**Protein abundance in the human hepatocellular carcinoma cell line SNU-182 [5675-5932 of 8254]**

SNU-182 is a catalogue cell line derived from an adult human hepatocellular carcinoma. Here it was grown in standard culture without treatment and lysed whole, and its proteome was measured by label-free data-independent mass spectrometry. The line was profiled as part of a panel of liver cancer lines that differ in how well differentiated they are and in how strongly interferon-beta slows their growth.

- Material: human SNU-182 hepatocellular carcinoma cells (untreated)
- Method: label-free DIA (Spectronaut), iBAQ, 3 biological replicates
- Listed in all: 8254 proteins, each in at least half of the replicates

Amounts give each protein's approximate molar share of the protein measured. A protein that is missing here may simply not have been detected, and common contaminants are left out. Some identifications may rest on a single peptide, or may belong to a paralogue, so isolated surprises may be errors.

| gene name | protein name | amount (ppm) | seen in |
| --- | --- | --- | --- |
| ANKRD49 | Ankyrin repeat domain-containing protein 49 | 2.8 | 3/3 |
| RBPMS2 | RNA-binding protein with multiple splicing 2 | 2.8 | 3/3 |
| FEZ2 | Fasciculation and elongation protein zeta-2 | 2.8 | 3/3 |
| NAA16 | N-alpha-acetyltransferase 16, NatA auxiliary subunit | 2.8 | 3/3 |
| SLC25A16 | Solute carrier family 25 member 16 | 2.8 | 3/3 |
| MANBAL | Protein MANBAL | 2.8 | 3/3 |
| ZMYM4 | Zinc finger MYM-type protein 4 | 2.8 | 3/3 |
| MITD1 | MIT domain-containing protein 1 | 2.8 | 3/3 |
| CTU2 | Cytoplasmic tRNA 2-thiolation protein 2 | 2.8 | 3/3 |
| SSNA1 | Microtubule nucleation factor SSNA1 | 2.8 | 3/3 |
| ARHGAP44 | Rho GTPase-activating protein 44 | 2.8 | 3/3 |
| TFCP2 | Alpha-globin transcription factor CP2 | 2.7 | 3/3 |
| PTPRD | Receptor-type tyrosine-protein phosphatase delta | 2.7 | 3/3 |
| MRM3 | rRNA methyltransferase 3, mitochondrial | 2.7 | 3/3 |
| RINT1 | RAD50-interacting protein 1 | 2.7 | 3/3 |
| CCNB2 | G2/mitotic-specific cyclin-B2 | 2.7 | 3/3 |
| CDK13 | Cyclin-dependent kinase 13 | 2.7 | 3/3 |
| AP1G2 | AP-1 complex subunit gamma-like 2 | 2.7 | 3/3 |
| TAF6 | Transcription initiation factor TFIID subunit 6 | 2.7 | 3/3 |
| MYLK | Myosin light chain kinase, smooth muscle | 2.7 | 3/3 |
| USP16 | Ubiquitin carboxyl-terminal hydrolase 16 | 2.7 | 3/3 |
| FANCI | Fanconi anemia group I protein | 2.7 | 3/3 |
| HYCC1 | Hyccin | 2.7 | 3/3 |
| CARNMT1 | Carnosine N-methyltransferase | 2.7 | 3/3 |
| SLC26A6 | Solute carrier family 26 member 6 | 2.7 | 2/3 |
| D2HGDH | D-2-hydroxyglutarate dehydrogenase, mitochondrial | 2.7 | 3/3 |
| CMTM3 | CKLF-like MARVEL transmembrane domain-containing protein 3 | 2.7 | 3/3 |
| NOA1 | Nitric oxide-associated protein 1 | 2.7 | 3/3 |
| ZFYVE21 | Zinc finger FYVE domain-containing protein 21 | 2.7 | 3/3 |
| WDR89 | WD repeat-containing protein 89 | 2.7 | 3/3 |
| NF1 | Neurofibromin | 2.7 | 3/3 |
| MMP15 | Matrix metalloproteinase-15 | 2.7 | 3/3 |
| METTL16 | RNA N(6)-adenosine-methyltransferase METTL16 | 2.7 | 3/3 |
| MTERF4 | Transcription termination factor 4, mitochondrial | 2.7 | 3/3 |
| PTCD1 | Pentatricopeptide repeat-containing protein 1, mitochondrial | 2.7 | 3/3 |
| AMPH | Amphiphysin | 2.7 | 3/3 |
| AGPAT4 | 1-acyl-sn-glycerol-3-phosphate acyltransferase delta | 2.7 | 3/3 |
| ISG20L2 | Interferon-stimulated 20 kDa exonuclease-like 2 | 2.7 | 3/3 |
| PHF10 | PHD finger protein 10 | 2.7 | 3/3 |
| ALG13 | UDP-N-acetylglucosamine transferase subunit ALG13 | 2.7 | 3/3 |
| VRK3 | Serine/threonine-protein kinase VRK3 | 2.7 | 3/3 |
| MVB12B | Multivesicular body subunit 12B | 2.7 | 3/3 |
| TLK1 | Serine/threonine-protein kinase tousled-like 1 | 2.7 | 3/3 |
| FCHSD1 | F-BAR and double SH3 domains protein 1 | 2.7 | 3/3 |
| FOXC2 | Forkhead box protein C2 | 2.7 | 3/3 |
| NUDT12 | NAD-capped RNA hydrolase NUDT12 | 2.6 | 3/3 |
| CDCA5 | Sororin | 2.6 | 3/3 |
| SYNE1 | Nesprin-1 | 2.6 | 3/3 |
| FRMD8 | FERM domain-containing protein 8 | 2.6 | 3/3 |
| DYRK1A | Dual specificity tyrosine-phosphorylation-regulated kinase 1A | 2.6 | 3/3 |
| RABEP2 | Rab GTPase-binding effector protein 2 | 2.6 | 3/3 |
| LYZ | Lysozyme C | 2.6 | 3/3 |
| AP3S2 | AP-3 complex subunit sigma-2 | 2.6 | 3/3 |
| KIFAP3 | Kinesin-associated protein 3 | 2.6 | 3/3 |
| CAMK1D | Calcium/calmodulin-dependent protein kinase type 1D | 2.6 | 3/3 |
| RMND5A | E3 ubiquitin-protein transferase RMND5A | 2.6 | 3/3 |
| TMEM222 | Transmembrane protein 222 | 2.6 | 3/3 |
| CKAP2L | Cytoskeleton-associated protein 2-like | 2.6 | 3/3 |
| WWTR1 | WW domain-containing transcription regulator protein 1 | 2.6 | 3/3 |
| SGSH | N-sulphoglucosamine sulphohydrolase | 2.6 | 3/3 |
| MED22 | Mediator of RNA polymerase II transcription subunit 22 | 2.6 | 3/3 |
| EXOC6 | Exocyst complex component 6 | 2.6 | 3/3 |
| CTDP1 | RNA polymerase II subunit A C-terminal domain phosphatase | 2.6 | 3/3 |
| GAS2 | Growth arrest-specific protein 2 | 2.6 | 3/3 |
| URB1 | Nucleolar pre-ribosomal-associated protein 1 | 2.6 | 3/3 |
| KDM5C | Lysine-specific demethylase 5C | 2.6 | 3/3 |
| NFATC2IP | NFATC2-interacting protein | 2.6 | 3/3 |
| SERPINB9 | Serpin B9 | 2.6 | 3/3 |
| RAB27B | Ras-related protein Rab-27B | 2.6 | 3/3 |
| SYNRG | Synergin gamma | 2.6 | 3/3 |
| ABL2 | Tyrosine-protein kinase ABL2 | 2.6 | 3/3 |
| EHMT1 | Histone-lysine N-methyltransferase EHMT1 | 2.6 | 3/3 |
| MAP9 | Microtubule-associated protein 9 | 2.6 | 3/3 |
| SNCA | Alpha-synuclein | 2.6 | 3/3 |
| NFRKB | Nuclear factor related to kappa-B-binding protein | 2.6 | 3/3 |
| AMDHD2 | N-acetylglucosamine-6-phosphate deacetylase | 2.6 | 3/3 |
| NID1 | Nidogen-1 | 2.6 | 3/3 |
| SNTA1 | Alpha-1-syntrophin | 2.6 | 3/3 |
| SMIM13 | Small integral membrane protein 13 | 2.6 | 3/3 |
| PMF1 | Polyamine-modulated factor 1 | 2.6 | 3/3 |
| WIPF1 | WAS/WASL-interacting protein family member 1 | 2.6 | 3/3 |
| CIBAR1 | CBY1-interacting BAR domain-containing protein 1 | 2.6 | 3/3 |
| MAU2 | MAU2 chromatid cohesion factor homolog | 2.6 | 3/3 |
| CERS6 | Ceramide synthase 6 | 2.6 | 3/3 |
| DOCK1 | Dedicator of cytokinesis protein 1 | 2.6 | 3/3 |
| SMYD2 | N-lysine methyltransferase SMYD2 | 2.6 | 3/3 |
| ACOT11 | Acyl-coenzyme A thioesterase 11 | 2.6 | 3/3 |
| KIF20A | Kinesin-like protein KIF20A | 2.6 | 3/3 |
| GALNS | N-acetylgalactosamine-6-sulfatase | 2.6 | 3/3 |
| DYNC2LI1 | Cytoplasmic dynein 2 light intermediate chain 1 | 2.6 | 3/3 |
| MED12 | Mediator of RNA polymerase II transcription subunit 12 | 2.6 | 3/3 |
| KYAT1 | Kynurenine--oxoglutarate transaminase 1 | 2.6 | 3/3 |
| COL6A5 | Collagen alpha-5(VI) chain | 2.6 | 3/3 |
| GGA1 | ADP-ribosylation factor-binding protein GGA1 | 2.6 | 3/3 |
| MFSD10 | Major facilitator superfamily domain-containing protein 10 | 2.6 | 3/3 |
| MICALL2 | MICAL-like protein 2 | 2.6 | 3/3 |
| TENT4B | Terminal nucleotidyltransferase 4B | 2.5 | 3/3 |
| EPM2A | Laforin, isoform 9 | 2.5 | 3/3 |
| WDR81 | WD repeat-containing protein 81 | 2.5 | 3/3 |
| CNTNAP1 | Contactin-associated protein 1 | 2.5 | 3/3 |
| ARRDC1 | Arrestin domain-containing protein 1 | 2.5 | 3/3 |
| MIS12 | Protein MIS12 homolog | 2.5 | 3/3 |
| PIGBOS1 | Protein PIGBOS1 | 2.5 | 3/3 |
| SACS | Sacsin | 2.5 | 3/3 |
| HAUS3 | HAUS augmin-like complex subunit 3 | 2.5 | 3/3 |
| SSTR2 | Somatostatin receptor type 2 | 2.5 | 3/3 |
| INSL6 | Insulin-like peptide INSL6 | 2.5 | 2/3 |
| PRMT9 | Protein arginine N-methyltransferase 9 | 2.5 | 3/3 |
| CDC37L1 | Hsp90 co-chaperone Cdc37-like 1 | 2.5 | 3/3 |
| ANKRD40 | Ankyrin repeat domain-containing protein 40 | 2.5 | 3/3 |
| TMEM201 | Transmembrane protein 201 | 2.5 | 3/3 |
| ACD | Adrenocortical dysplasia protein homolog | 2.5 | 2/3 |
| CLDN6 | Claudin-6 | 2.5 | 3/3 |
| PCM1 | Pericentriolar material 1 protein | 2.5 | 3/3 |
| SAV1 | Protein salvador homolog 1 | 2.5 | 3/3 |
| TUBGCP4 | Gamma-tubulin complex component 4 | 2.5 | 3/3 |
| KCTD21 | BTB/POZ domain-containing protein KCTD21 | 2.5 | 3/3 |
| MT-CO3 | Cytochrome c oxidase subunit 3 | 2.5 | 3/3 |
| ANXA8L1 | Annexin A8-like protein 1 | 2.5 | 3/3 |
| SMC5 | Structural maintenance of chromosomes protein 5 | 2.5 | 3/3 |
| BRAP | BRCA1-associated protein | 2.5 | 3/3 |
| EYA3 | Protein phosphatase EYA3 | 2.5 | 3/3 |
| JPH2 | Junctophilin-2 | 2.5 | 3/3 |
| ADAM9 | Disintegrin and metalloproteinase domain-containing protein 9 | 2.5 | 3/3 |
| ZWINT | Outer kinetochore KNL1 complex subunit ZWINT | 2.5 | 3/3 |
| UGCG | Ceramide glucosyltransferase | 2.5 | 3/3 |
| ZNF439 | Zinc finger protein 439 | 2.5 | 3/3 |
| KNTC1 | Kinetochore-associated protein 1 | 2.5 | 3/3 |
| CDKN2AIP | CDKN2A-interacting protein | 2.5 | 3/3 |
| B9D1 | B9 domain-containing protein 1 | 2.5 | 3/3 |
| OCC1 | Overexpressed in colon carcinoma 1 protein | 2.5 | 3/3 |
| ZKSCAN1 | Zinc finger protein with KRAB and SCAN domains 1 | 2.5 | 3/3 |
| BSCL2 | Seipin | 2.5 | 3/3 |
| STX1A | Syntaxin-1A | 2.5 | 3/3 |
| CYP24A1 | 1,25-dihydroxyvitamin D(3) 24-hydroxylase, mitochondrial | 2.5 | 3/3 |
| TAF9B | Transcription initiation factor TFIID subunit 9B | 2.5 | 3/3 |
| ARL6IP6 | ADP-ribosylation factor-like protein 6-interacting protein 6 | 2.5 | 3/3 |
| PHF2 | Lysine-specific demethylase PHF2 | 2.5 | 3/3 |
| ERCC1 | DNA excision repair protein ERCC-1 | 2.5 | 3/3 |
| RETREG2 | Reticulophagy regulator 2 | 2.5 | 3/3 |
| TMEM50B | Transmembrane protein 50B | 2.5 | 3/3 |
| VPS37A | Vacuolar protein sorting-associated protein 37A | 2.5 | 3/3 |
| TATDN3 | Deoxyribonuclease TATDN3 | 2.5 | 3/3 |
| SEC22A | Vesicle-trafficking protein SEC22a | 2.5 | 3/3 |
| CRIM1 | Cysteine-rich motor neuron 1 protein | 2.5 | 3/3 |
| ANKRD39 | Ankyrin repeat domain-containing protein 39 | 2.5 | 3/3 |
| RNF213 | E3 ubiquitin-protein ligase RNF213 | 2.5 | 3/3 |
| SIK3 | Serine/threonine-protein kinase SIK3 | 2.5 | 3/3 |
| CYB5R4 | Cytochrome b5 reductase 4 | 2.5 | 3/3 |
| IGF1R | Insulin-like growth factor 1 receptor | 2.5 | 3/3 |
| MMAB | Corrinoid adenosyltransferase MMAB | 2.5 | 3/3 |
| CENPT | Centromere protein T | 2.5 | 3/3 |
| PRKD3 | Serine/threonine-protein kinase D3 | 2.5 | 3/3 |
| TTC33 | Tetratricopeptide repeat protein 33 | 2.4 | 3/3 |
| FSD1 | Fibronectin type III and SPRY domain-containing protein 1 | 2.4 | 3/3 |
| LAMA1 | Laminin subunit alpha-1 | 2.4 | 3/3 |
| PPP1R12B | Protein phosphatase 1 regulatory subunit 12B | 2.4 | 3/3 |
| LRRC8E | Volume-regulated anion channel subunit LRRC8E | 2.4 | 3/3 |
| TRAPPC13 | Trafficking protein particle complex subunit 13 | 2.4 | 3/3 |
| ARV1 | Protein ARV1 | 2.4 | 3/3 |
| ARL6 | ADP-ribosylation factor-like protein 6 | 2.4 | 3/3 |
| ARG1 | Arginase-1 | 2.4 | 3/3 |
| UHRF2 | E3 ubiquitin-protein ligase UHRF2 | 2.4 | 3/3 |
| VANGL1 | Vang-like protein 1 | 2.4 | 3/3 |
| RBMX2 | RNA-binding motif protein, X-linked 2 | 2.4 | 3/3 |
| CHDH | Choline dehydrogenase, mitochondrial | 2.4 | 3/3 |
| PPP1R14C | Protein phosphatase 1 regulatory subunit 14C | 2.4 | 3/3 |
| PLD1 | Phospholipase D1 | 2.4 | 3/3 |
| PNKD | Probable thioesterase PNKD | 2.4 | 3/3 |
| TM7SF2 | Delta(14)-sterol reductase TM7SF2 | 2.4 | 3/3 |
| TRMU | Mitochondrial tRNA-specific 2-thiouridylase 1 | 2.4 | 3/3 |
| USP28 | Ubiquitin carboxyl-terminal hydrolase 28 | 2.4 | 3/3 |
| TMEM9 | Proton-transporting V-type ATPase complex assembly regulator TMEM9 | 2.4 | 3/3 |
| SLC39A11 | Zinc transporter ZIP11 | 2.4 | 3/3 |
| GPATCH8 | G patch domain-containing protein 8 | 2.4 | 3/3 |
| PIGO | GPI ethanolamine phosphate transferase 3, catalytic subunit | 2.4 | 3/3 |
| WDR59 | GATOR2 complex protein WDR59 | 2.4 | 3/3 |
| CLGN | Calmegin | 2.4 | 2/3 |
| GPT2 | Alanine aminotransferase 2 | 2.4 | 3/3 |
| PRC1 | Protein regulator of cytokinesis 1 | 2.4 | 3/3 |
| SLC30A9 | Proton-coupled zinc antiporter SLC30A9, mitochondrial | 2.4 | 3/3 |
| KCNK1 | Potassium channel subfamily K member 1 | 2.4 | 2/3 |
| IRAK4 | Interleukin-1 receptor-associated kinase 4 | 2.4 | 3/3 |
| BRMS1L | Breast cancer metastasis-suppressor 1-like protein | 2.4 | 3/3 |
| PHLDA3 | Pleckstrin homology-like domain family A member 3 | 2.4 | 3/3 |
| MEF2D | Myocyte-specific enhancer factor 2D | 2.4 | 3/3 |
| MED25 | Mediator of RNA polymerase II transcription subunit 25 | 2.4 | 3/3 |
| MEX3D | RNA-binding protein MEX3D | 2.4 | 3/3 |
| XPO4 | Exportin-4 | 2.4 | 3/3 |
| C15orf40 | UPF0235 protein C15orf40 | 2.4 | 3/3 |
| MIER1 | Mesoderm induction early response protein 1 | 2.4 | 3/3 |
| PDK2 | [Pyruvate dehydrogenase (acetyl-transferring)] kinase isozyme 2, mitochondrial | 2.4 | 3/3 |
| SRCAP | Helicase SRCAP | 2.4 | 3/3 |
| PET117 | Protein PET117 homolog, mitochondrial | 2.4 | 3/3 |
| CCNDBP1 | Cyclin-D1-binding protein 1 | 2.4 | 3/3 |
| SMG7 | Nonsense-mediated mRNA decay factor SMG7 | 2.4 | 3/3 |
| NOL12 | Nucleolar protein 12 | 2.4 | 3/3 |
| RAB3A | Ras-related protein Rab-3A | 2.4 | 3/3 |
| C2CD5 | C2 domain-containing protein 5 | 2.4 | 3/3 |
| EPHB1 | Ephrin type-B receptor 1 | 2.4 | 3/3 |
| NCKAP1L | Nck-associated protein 1-like | 2.4 | 3/3 |
| SIKE1 | Suppressor of IKBKE 1 | 2.4 | 3/3 |
| TUSC1 | Tumor suppressor candidate gene 1 protein | 2.4 | 3/3 |
| CHAF1A | Chromatin assembly factor 1 subunit A | 2.4 | 3/3 |
| TRABD | TraB domain-containing protein | 2.4 | 3/3 |
| RTL10 | Protein Bop | 2.4 | 3/3 |
| ADARB1 | Double-stranded RNA-specific editase 1 | 2.4 | 3/3 |
| AKTIP | AKT-interacting protein | 2.4 | 3/3 |
| ABHD6 | Monoacylglycerol lipase ABHD6 | 2.4 | 3/3 |
| ILRUN | Protein ILRUN | 2.4 | 3/3 |
| ASPHD1 | Aspartate beta-hydroxylase domain-containing protein 1 | 2.4 | 3/3 |
| CKAP2 | Cytoskeleton-associated protein 2 | 2.4 | 3/3 |
| PASD1 | Circadian clock protein PASD1 | 2.4 | 2/3 |
| AP4M1 | AP-4 complex subunit mu-1 | 2.4 | 3/3 |
| LMF2 | Lipase maturation factor 2 | 2.4 | 3/3 |
| CMIP | C-Maf-inducing protein | 2.4 | 3/3 |
| DTL | Denticleless protein homolog | 2.3 | 3/3 |
| CPE | Carboxypeptidase E | 2.3 | 2/3 |
| RGL2 | Ral guanine nucleotide dissociation stimulator-like 2 | 2.3 | 3/3 |
| CEP85 | Centrosomal protein of 85 kDa | 2.3 | 3/3 |
| AGO3 | Protein argonaute-3 | 2.3 | 3/3 |
| NANP | N-acylneuraminate-9-phosphatase | 2.3 | 3/3 |
| NAA40 | N-alpha-acetyltransferase 40 | 2.3 | 3/3 |
| PTPRK | Receptor-type tyrosine-protein phosphatase kappa | 2.3 | 3/3 |
| TAF8 | Transcription initiation factor TFIID subunit 8 | 2.3 | 3/3 |
| DCAF5 | DDB1- and CUL4-associated factor 5 | 2.3 | 3/3 |
| ZNF768 | Zinc finger protein 768 | 2.3 | 3/3 |
| SLC25A21 | Mitochondrial 2-oxodicarboxylate carrier | 2.3 | 3/3 |
| OCLN | Occludin | 2.3 | 3/3 |
| PANK3 | Pantothenate kinase 3 | 2.3 | 3/3 |
| CARD10 | Caspase recruitment domain-containing protein 10 | 2.3 | 3/3 |
| NMT2 | Glycylpeptide N-tetradecanoyltransferase 2 | 2.3 | 3/3 |
| TRO | Trophinin | 2.3 | 3/3 |
| TMEM63A | Mechanosensitive cation channel TMEM63A | 2.3 | 3/3 |
| RBBP6 | E3 ubiquitin-protein ligase RBBP6 | 2.3 | 3/3 |
| PTPN6 | Tyrosine-protein phosphatase non-receptor type 6 | 2.3 | 3/3 |
| OSTM1 | Osteopetrosis-associated transmembrane protein 1 | 2.3 | 3/3 |
| BHMT | Betaine--homocysteine S-methyltransferase 1 | 2.3 | 2/3 |
| NUSAP1 | Nucleolar and spindle-associated protein 1 | 2.3 | 3/3 |
| ABCC4 | ATP-binding cassette sub-family C member 4 | 2.3 | 3/3 |
| BICC1 | Protein bicaudal C homolog 1 | 2.3 | 3/3 |
| FASTKD1 | FAST kinase domain-containing protein 1, mitochondrial | 2.3 | 3/3 |
| IQGAP3 | Ras GTPase-activating-like protein IQGAP3 | 2.3 | 3/3 |
| CAPN5 | Calpain-5 | 2.3 | 3/3 |
| ZWILCH | Protein zwilch homolog | 2.3 | 3/3 |
| KCTD10 | BTB/POZ domain-containing adapter for CUL3-mediated RhoA degradation protein 3 | 2.3 | 3/3 |
| PUS7L | Pseudouridylate synthase PUS7L | 2.3 | 3/3 |
| HOXC8 | Homeobox protein Hox-C8 | 2.3 | 3/3 |
| PTPMT1 | Phosphatidylglycerophosphatase and protein-tyrosine phosphatase 1 | 2.3 | 3/3 |
| CENPF | Centromere protein F | 2.3 | 3/3 |
| NKAPD1 | Uncharacterized protein NKAPD1 | 2.3 | 3/3 |
| KIAA0319L | Dyslexia-associated protein KIAA0319-like protein | 2.3 | 3/3 |
| ANKRD50 | Ankyrin repeat domain-containing protein 50 | 2.3 | 3/3 |
| PMS1 | PMS1 protein homolog 1 | 2.3 | 3/3 |
| MAGI1 | Membrane-associated guanylate kinase, WW and PDZ domain-containing protein 1 | 2.3 | 3/3 |
| STAP2 | Signal-transducing adaptor protein 2 | 2.3 | 2/3 |
| PXK | PX domain-containing protein kinase-like protein | 2.3 | 3/3 |
| USF1 | Upstream stimulatory factor 1 | 2.3 | 3/3 |